Protein ecdysoneless homolog (ECD), Homo sapiens (entries 1 to 202 of 404)

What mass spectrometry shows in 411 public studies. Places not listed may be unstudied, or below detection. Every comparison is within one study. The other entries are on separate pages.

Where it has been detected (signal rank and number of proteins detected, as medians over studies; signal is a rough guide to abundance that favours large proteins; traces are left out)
- blastocyst | no. 1100 of 5800 (1 study)
- SK-MEL-2 cells | no. 1500 of 6600 (1 study)
- PEO1 cells | no. 1700 of 6300 (1 study)
- epithelial cells | no. 1200 of 2900 (1 study)
- Caco-2 cells | no. 1800 of 5800 (2 studies, 420 to 3200)
- UM-UC-3 cells | no. 1600 of 4100 (2 studies, 1400 to 1700)
- Flp-In 293 cells | no. 2100 of 7700 (1 study)
- brain endothelial cells | no. 2300 of 8500 (1 study)
- lymphoma cell lines | no. 2400 of 9100 (1 study)
- cancer cell lines | no. 2200 of 6900 (2 studies, 1500 to 2800)
- kidney endothelial cells | no. 2400 of 8500 (1 study)
- aortic endothelial cells | no. 2400 of 8600 (1 study)
- Panc-1 cells | no. 2300 of 6600 (5 studies, 1800 to 3800)
- MAST109 cells | no. 2600 of 8700 (1 study)
- HMC3 cells | no. 2500 of 8200 (1 study)
- lung endothelial cells | no. 2600 of 8500 (1 study)
- cardiac endothelial cells | no. 2600 of 8400 (1 study)
- OECM-1 cells | no. 2300 of 6700 (1 study)
- trophectoderm-like cells | no. 2700 of 8600 (1 study)
- NCI-H1975 cells | no. 2600 of 7900 (1 study)
- K562 cells | no. 2300 of 6200 (14 studies, middle half 1800 to 3200)
- OVCAR-8 cells | no. 2400 of 6600 (1 study)
- OCI-Ly1 cells | no. 2700 of 7900 (1 study)
- blood outgrowth endothelial cells | no. 2800 of 8300 (1 study)
- PC-3 cells | no. 2600 of 7200 (6 studies, 1700 to 4200)
- HPAC cells | no. 2400 of 6100 (1 study)
- hTERT RPE-1 cells | no. 2700 of 7100 (3 studies, 2100 to 3400)
- MNT-1 cells | no. 2400 of 5800 (2 studies, 2300 to 2500)
- hESC-derived organoids | no. 2700 of 7200 (1 study)
- endothelial colony forming cells | no. 2900 of 8300 (1 study)
- HEK293 cells | no. 2700 of 6800 (34 studies, middle half 2100 to 3300)
- HT-1080 cells | no. 2900 of 8200 (3 studies, 2600 to 3600)
- 293T cells (Homo sapiens with Severe acute respiratory syndrome coronavirus 2) | no. 2900 of 7600 (1 study)
- RKO cells | no. 2800 of 7100 (4 studies, 2100 to 4300)
- A1847 cells | no. 2200 of 4400 (1 study)
- MDA-MB-231-LM2 cells | no. 2500 of 5600 (1 study)
- A2780 cells | no. 2900 of 7600 (2 studies, 2600 to 3100)
- 293T cells | no. 2900 of 7600 (1 study)
- HCT-15 cells | no. 2500 of 5400 (1 study)
- MFM223 and MDA-MB-231 cells | no. 2800 of 6900 (1 study)
- HUVEC | no. 3000 of 7500 (4 studies, 2500 to 5300)
- SCaBER cells | no. 2500 of 5400 (1 study)
- MIA PaCa-2 cells | no. 2900 of 6800 (5 studies, 1700 to 4200)
- OV81.2 cells | no. 2900 of 7200 (1 study)
- EBC-1 cells | no. 2900 of 7100 (1 study)
- 1321N1 cells | no. 3600 of 11000 (1 study)
- SW480 cells | no. 3100 of 7900 (5 studies, 2400 to 4100)
- IMR-90 cells | no. 3100 of 7500 (1 study)
- BLM cells | no. 3100 of 7700 (1 study)
- liver endothelial cells | no. 3300 of 8400 (1 study)
- A375 cells | no. 2900 of 6200 (5 studies, 1900 to 3500)
- SW620 cells | no. 3000 of 6800 (3 studies, 1500 to 3600)
- HEK293 Flp-In cells | no. 3400 of 8400 (1 study)
- MEL202 R625G-DEG cells | no. 3300 of 7900 (1 study)
- U251 cells | no. 2700 of 5400 (3 studies, 2200 to 2800)
- HL-60 cells | no. 2600 of 4800 (2 studies, 2500 to 2600)
- SK-MEL-28 cells | no. 3800 of 11000 (1 study)
- A549 cells (Homo sapiens with Simian adenovirus Y25 with Severe acute respiratory syndrome coronavirus 2) | no. 3000 of 6400 (1 study)
- MOLM-13 cells | no. 3000 of 6600 (2 studies, 2100 to 3900)
- T24 cells | no. 3300 of 7700 (2 studies, 1700 to 4900)
- HEK293T cells | no. 3100 of 6700 (24 studies, middle half 2400 to 3500)
- Mast97 cells | no. 3500 of 8700 (1 study)
- THP-1 macrophages | no. 2900 of 6000 (2 studies)
- Caco-2 cells (Homo sapiens with Severe acute respiratory syndrome coronavirus 2) | no. 3000 of 6100 (2 studies, 2600 to 3300)
- Panc 10.05 cells | no. 2800 of 5500 (1 study)
- SK-BR-3 cells | no. 2800 of 5600 (1 study)
- HAP1 cells | no. 3200 of 7100 (9 studies, middle half 2900 to 3400)
- SQ20B cells | no. 2200 of 3200 (1 study)
- CHME3 cells | no. 2300 of 3800 (1 study)
- A549 cells (Homo sapiens with Influenza A virus) | no. 3500 of 8600 (3 studies, 3400 to 4700)
- THP-1 macrophages (Homo sapiens with Vaccinia virus) | no. 3300 of 7200 (1 study)
- MM.1S cells | no. 3200 of 7000 (3 studies, 3000 to 3900)
- T-REx-293 cells | no. 3200 of 7100 (2 studies, 3000 to 3500)
- umbilical vein endothelial cells | no. 3000 of 5900 (2 studies, 1800 to 4100)
- A549 cells (Homo sapiens with Severe acute respiratory syndrome coronavirus 2) | no. 3000 of 6000 (2 studies, 2500 to 3500)
- A549 cells | no. 3300 of 7300 (18 studies, middle half 2900 to 3900)
- DU145 cells | no. 3100 of 6200 (2 studies, 2900 to 3300)
- AC16 cells | no. 3100 of 6500 (2 studies, 2800 to 3400)
- T-ALL cells | no. 3400 of 7500 (1 study)
- HUVEC-CS cells | no. 3000 of 5900 (1 study)
- MDA-MB-231 cells | no. 3200 of 6400 (14 studies, middle half 2500 to 3700)
- U2OS cells | no. 3300 of 6700 (11 studies, middle half 1800 to 3700)
- ovarian clear cell carcinoma cells | no. 3100 of 6100 (1 study)
- Huh7 cells (Homo sapiens with Severe acute respiratory syndrome coronavirus 2) | no. 3500 of 7600 (1 study)
- prostate cancer cells | no. 4000 of 9600 (1 study)
- dermal microvascular endothelial cells | no. 3300 of 6700 (2 studies, 2400 to 4300)
- LM2 cells | no. 3500 of 7400 (1 study)
- 22Rv1 cells | no. 3500 of 7300 (1 study)
- SNU-C5 cells (Homo sapiens with Escherichia coli) | no. 4000 of 9100 (1 study)
- A549-ACE2 cells | no. 3100 of 5700 (3 studies, 2700 to 4200)
- A549 cells (Homo sapiens with Influenza B virus) | no. 3000 of 5300 (1 study)
- HCCLM3 cells | no. 3200 of 5800 (1 study)
- cancer-associated fibroblasts | no. 3300 of 6400 (1 study)
- GP2d cells | no. 3300 of 6200 (1 study)
- JJN-3 cells | no. 3900 of 8400 (1 study)
- brain microvascular endothelial cells | no. 3400 of 6500 (2 studies, 3000 to 3700)
- glioblastoma cells | no. 3900 of 8700 (2 studies, 3400 to 4400)
- MelJuSo cells | no. 3400 of 6700 (1 study)
- Hs 578T cells | no. 3100 of 5500 (1 study)
- H1299 cells | no. 3700 of 7500 (2 studies, 2900 to 4400)
- embryonic stem cells | no. 3800 of 8100 (4 studies, 3000 to 4900)
- renal proximal tubular epithelial cells (Homo sapiens with BK polyomavirus) | no. 3700 of 7500 (1 study)
- TEX cells | no. 3500 of 6800 (1 study)
- GSC456 glioblastoma stem cells | no. 3600 of 7000 (1 study)
- BT-549 cells | no. 3600 of 7200 (2 studies, 2500 to 4800)
- bone marrow mesenchymal stem cells | no. 3600 of 7100 (1 study)
- giant cell tumor of bone cells | no. 3600 of 7000 (1 study)
- HCT116 cells | no. 3700 of 7300 (12 studies, middle half 3000 to 3900)
- T cells | no. 2900 of 4400 (1 study)
- HFFF-TERT fibroblasts (Homo sapiens with human cytomegalovirus) | no. 3300 of 5800 (1 study)
- A549 cells (Homo sapiens with Human adenovirus C serotype 5) | no. 3200 of 5600 (1 study)
- A431 cells | no. 3900 of 8000 (2 studies, 3800 to 4000)
- SH-SY5Y cells | no. 4000 of 8700 (7 studies, 2500 to 5300)
- DLD-1 cells | no. 4100 of 8900 (3 studies, 3900 to 5000)
- cultured adipocytes | no. 3400 of 6000 (1 study)
- induced pluripotent stem cells | no. 3900 of 7800 (11 studies, middle half 2800 to 4000)
- bone marrow plasma cells | no. 3400 of 5900 (1 study)
- D283 Med cells | no. 4300 of 9600 (1 study)
- SNU-C5 cells | no. 3900 of 8000 (1 study)
- U-937 cells | no. 3500 of 6400 (3 studies, 3000 to 3900)
- U1 cells (Homo sapiens with Human immunodeficiency virus 1) | no. 3500 of 6400 (1 study)
- NALM-6 cells | no. 4000 of 8100 (1 study)
- A549-ACE2 cells (Homo sapiens with Severe acute respiratory syndrome-related coronavirus) | no. 3300 of 5700 (1 study)
- NCI-H2030 cells | no. 3300 of 5600 (2 studies, 2900 to 3700)
- A549-hACE2 cells (Homo sapiens with Severe acute respiratory syndrome coronavirus 2) | no. 3600 of 6700 (1 study)
- foreskin fibroblasts | no. 4200 of 9000 (1 study)
- OVCAR-3 cells | no. 4200 of 8700 (2 studies, 4100 to 4200)
- H9 embryonic stem cells | no. 3000 of 4600 (1 study)
- RPE1 cells | no. 3200 of 5100 (2 studies)
- BE(2)-C cells | no. 3900 of 7400 (1 study)
- iPSC-derived cardiomyocytes | no. 4200 of 8600 (2 studies, 3200 to 5200)
- SK-MEL-147 cells | no. 4000 of 8000 (1 study)
- urothelial cells (Homo sapiens with BK polyomavirus) | no. 3900 of 7500 (1 study)
- KM12C cells | no. 3700 of 6800 (1 study)
- HEL cells | no. 3400 of 5500 (1 study)
- fibroblasts (Homo sapiens with Murine respirovirus) | no. 3900 of 7300 (1 study)
- renal proximal tubular epithelial cells | no. 4000 of 7500 (1 study)
- A549-hACE2 cells | no. 3800 of 6700 (1 study)
- LX-2 cells | no. 3900 of 7300 (2 studies, 3800 to 4000)
- A673 cells | no. 3500 of 5900 (2 studies, 2800 to 4200)
- HaCaT cells | no. 4200 of 8400 (3 studies, 3600 to 5200)
- K029A cells | no. 3700 of 6600 (1 study)
- A549-ACE2 cells (Homo sapiens with Severe acute respiratory syndrome coronavirus 2) | no. 3500 of 5700 (3 studies, 2800 to 4200)
- bladder cancer cell lines | no. 3200 of 4900 (1 study)
- TIG-3 cells | no. 3800 of 6700 (1 study)
- H460 cells | no. 3800 of 6500 (1 study)
- urothelial cells | no. 4000 of 7500 (1 study)
- GAMG cells | no. 3900 of 7000 (2 studies, 3700 to 4100)
- QBI-293 cells | no. 3900 of 7000 (1 study)
- ES-2 cells | no. 3300 of 4800 (1 study)
- fibroblasts | no. 4100 of 7500 (2 studies, 3900 to 4200)
- MCF-7 cells | no. 4100 of 7400 (11 studies, middle half 3200 to 4400)
- OV231 cells | no. 4000 of 7200 (1 study)
- Burkitt lymphoma tumor | no. 3300 of 4900 (1 study)
- BJ-5ta cells | no. 3800 of 6400 (1 study)
- RC-K8 cells | no. 4200 of 7800 (1 study)
- LS180 cells | no. 5000 of 11000 (1 study)
- THP-1 cells | no. 3700 of 6000 (8 studies, middle half 2600 to 4000)
- Flp-In T-REx 293 cells | no. 4400 of 8300 (1 study)
- Huh7 cells | no. 4300 of 7900 (6 studies, 3300 to 5800)
- VCaP cells | no. 3800 of 6300 (2 studies, 3300 to 4300)
- 1BR3-hTERT cells | no. 4200 of 7400 (1 study)
- MDA-MB-468 cells | no. 4000 of 6700 (3 studies, 2700 to 4100)
- MV4-11 cells | no. 4400 of 8400 (2 studies, 4000 to 4900)
- KCNR cells | no. 4500 of 8700 (1 study)
- SUM159PT cells | no. 3600 of 5600 (4 studies, 3500 to 4900)
- NCI-H660 cells | no. 4700 of 9500 (1 study)
- Ramos cells | no. 4000 of 6700 (2 studies, 3600 to 4400)
- SNU-423 cells | no. 4000 of 6600 (1 study)
- skin fibroblasts | no. 4200 of 7300 (2 studies, 2200 to 6200)
- EGI-1 cells | no. 3700 of 5800 (1 study)
- kidney tubular epithelial cells | no. 4700 of 9200 (1 study)
- LM3 cells | no. 3600 of 5300 (1 study)
- SD-1 cells | no. 3800 of 5700 (1 study)
- PSN1 cells | no. 4800 of 8900 (1 study)
- neural progenitor cells | no. 4400 of 7500 (2 studies, 4300 to 4400)
- induced neurons | no. 4700 of 8700 (2 studies, 4700 to 4800)
- LS1034 cells | no. 4500 of 7900 (1 study)
- T47D cells | no. 4000 of 6200 (2 studies, 3300 to 4700)
- DAOY cells | no. 4300 of 7000 (1 study)
- LS174T cells | no. 4000 of 6000 (1 study)
- AsPC-1 cells | no. 4200 of 6700 (1 study)
- Calu-3 cells | no. 4400 of 7400 (2 studies, 3900 to 5000)
- fibroblasts (Homo sapiens with human cytomegalovirus) | no. 4200 of 6600 (1 study)
- SET-2 cells | no. 4000 of 5900 (1 study)
- LNCaP cells | no. 4200 of 6600 (3 studies, 3400 to 4300)
- KG-1 cells | no. 4100 of 6000 (1 study)
- mesangial cells | no. 4300 of 6800 (1 study)
- Jurkat cells | no. 4700 of 8100 (4 studies, 3900 to 5400)
- OCI-AML3 cells | no. 4100 of 6000 (1 study)
- melanoma cells | no. 4600 of 7400 (1 study)
- SaOS-2 cells | no. 4400 of 7000 (1 study)
- Calu-3 cells (Homo sapiens with Severe acute respiratory syndrome coronavirus 2) | no. 4600 of 7500 (2 studies, 4100 to 5100)
- osteosarcoma cells | no. 4500 of 7100 (1 study)
- HT-29 cells | no. 4900 of 8300 (4 studies, 3400 to 6200)
- Hep3B2.1-7 cells | no. 4400 of 6600 (1 study)
- cholangiocytes | no. 4700 of 7500 (1 study)
- LP-1 cells | no. 4900 of 8100 (1 study)
- mesenchymal stem cells | no. 4700 of 7500 (1 study)
- SK-N-BE(2) cells | no. 4500 of 6800 (2 studies, 3700 to 5200)
- NCI-H929 cells | no. 5000 of 8500 (1 study)
- MCF10A cells | no. 4700 of 7300 (4 studies, 3300 to 5900)